Protein composition of purified Vibrio phage ICP1 virions grown in Vibrio cholerae

ICP1 is the dominant lytic phage of the cholera pathogen Vibrio cholerae and has an icosahedral head and a contractile tail. Virions of a CRISPR–Cas-deleted ICP1 strain were produced by infecting V. cholerae lacking the PLE satellite element. They were then purified by high-speed centrifugation and gel filtration, and their proteins were separated on a gel and identified by mass spectrometry. Many ICP1 gene products are known only by their open reading frame numbers.

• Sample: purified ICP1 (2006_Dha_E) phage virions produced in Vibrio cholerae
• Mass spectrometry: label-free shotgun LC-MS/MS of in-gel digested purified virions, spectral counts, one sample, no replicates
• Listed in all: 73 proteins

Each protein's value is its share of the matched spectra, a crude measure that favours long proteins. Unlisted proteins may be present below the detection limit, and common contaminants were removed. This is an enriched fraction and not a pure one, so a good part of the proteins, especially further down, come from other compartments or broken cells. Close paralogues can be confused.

| gene | description | abundance (%) |
| --- | --- | --- |
| ORF122 | Putative major head protein | 62 |
| ORF123 | Uncharacterized protein ORF123 | 18 |
| ORF84 | Conserved structural protein | 3.8 |
| ORF70 | Uncharacterized protein ORF70 | 1.8 |
| ORF127 | Uncharacterized protein ORF127 | 1.7 |
| ORF73 | Putative baseplate component | 1.1 |
| ORF76 | Uncharacterized protein ORF76 | 0.69 |
| ORF126 | Uncharacterized protein ORF126 | 0.56 |
| ORF83 | Uncharacterized protein ORF83 | 0.5 |
| ORF124 | Uncharacterized protein ORF124 | 0.45 |
| ORF125 | Uncharacterized protein ORF125 | 0.44 |
| ORF78 | Uncharacterized protein ORF78 | 0.42 |
| ORF85 | Uncharacterized protein ORF85 | 0.42 |
| ORF107 | Uncharacterized protein ORF107 | 0.41 |
| ORF81 | Uncharacterized protein ORF81 | 0.23 |
| ORF71 | Uncharacterized protein ORF71 | 0.22 |
| ORF79 | Uncharacterized protein ORF79 | 0.21 |
| ORF74 | Uncharacterized protein ORF74 | 0.17 |
| ORF94 | Uncharacterized protein ORF94 | 0.16 |
| ORF207 | Putative Gp5 baseplate hub subunit and tail lysozyme | 0.13 |
| dnaK | Chaperone protein DnaK | 0.12 |
| ORF75 | Putative baseplate assembly protein | 0.12 |
| ORF86 | Uncharacterized protein ORF86 | 0.096 |
| fbpA | Fe(3+) ABC transporter substrate-binding protein | 0.096 |
| BC353_03300 | Peptidyl-prolyl cis-trans isomerase | 0.096 |
| ORF72 | Uncharacterized protein ORF72 | 0.096 |
| BC353_16650 | Amino acid ABC transporter substrate-binding protein | 0.088 |
| gapA | Glyceraldehyde-3-phosphate dehydrogenase | 0.088 |
| eno | Enolase | 0.088 |
| ORF192 | Uncharacterized protein ORF192 | 0.088 |
| fusA_1 | Elongation factor G | 0.08 |
| ORF203 | Ribonucleoside-diphosphate reductase | 0.08 |
| ORF128 | Terminase large subunit | 0.08 |
| pepB | Peptidase B | 0.08 |
| ORF120 | Uncharacterized protein ORF120 | 0.08 |
| KIN13_17280 | Cadherin domain-containing protein | 0.08 |
| ORF77 | Uncharacterized protein ORF77 | 0.072 |
| tsf | Elongation factor Ts | 0.072 |
| D6U24_17045 | Thiol:disulfide interchange protein | 0.072 |
| F0M16_15380 | DUF3466 family protein | 0.064 |
| TUST1-10_00440 | Uncharacterized protein | 0.056 |
| trxA | Thioredoxin | 0.056 |
| hapA | Neutral metalloproteinase | 0.056 |
| rpsL | Small ribosomal subunit protein uS12 | 0.056 |
| ORF68 | Uncharacterized protein ORF68 | 0.056 |
| rplF | Large ribosomal subunit protein uL6 | 0.056 |
| sodB | Superoxide dismutase | 0.048 |
| F0M16_01050 | Trypsin-like peptidase domain-containing protein | 0.048 |
| ORF205 | Uncharacterized protein ORF205 | 0.048 |
| rplE | Large ribosomal subunit protein uL5 | 0.048 |
| potD-2 | Putrescine-binding periplasmic protein | 0.048 |
| pgk | Phosphoglycerate kinase | 0.04 |
| rpmB | Large ribosomal subunit protein bL28 | 0.04 |
| ORF193 | Putative thymidylate synthase | 0.04 |
| vesC | GlyGly-CTERM sorting domain-containing protein | 0.04 |
| dnaN | Beta sliding clamp | 0.04 |
| rplI | Large ribosomal subunit protein bL9 | 0.04 |
| ORF177 | Uncharacterized protein ORF177 | 0.032 |
| BC353_02275 | Fructose-bisphosphate aldolase | 0.032 |
| pckA | Phosphoenolpyruvate carboxykinase (ATP) | 0.032 |
| adk | Adenylate kinase | 0.032 |
| pdxJ | Pyridoxine 5'-phosphate synthase | 0.032 |
| ackA | Acetate kinase | 0.032 |
| fabA | 3-hydroxydecanoyl-[acyl-carrier-protein] dehydratase | 0.032 |
| rpsJ | Small ribosomal subunit protein uS10 | 0.032 |
| rfbE | GDP-perosamine synthase | 0.032 |
| BC353_01830 | Single-stranded DNA-binding protein | 0.024 |
| ompU | Porin OmpU | 0.024 |
| rplX | Large ribosomal subunit protein uL24 | 0.024 |
| F0M16_20400 | TAXI family TRAP transporter solute-binding subunit | 0.024 |
| lap | Aminopeptidase | 0.024 |
| FXF03_19360 | Linear amide C-N hydrolase | 0.024 |
| acs-1 | Acetyl-coenzyme A synthetase | 0.024 |

The putative major head protein accounts for most of the signal. It is followed by a run of neighbouring phage genes (ORF70–ORF86 and ORF123–ORF127) that include predicted baseplate components, and the Gp5-like baseplate hub and the terminase large subunit are also detected. Host proteins such as several flagellins, elongation factor Tu and periplasmic binding proteins probably reflect bacterial material that co-purified with the particles rather than virion components.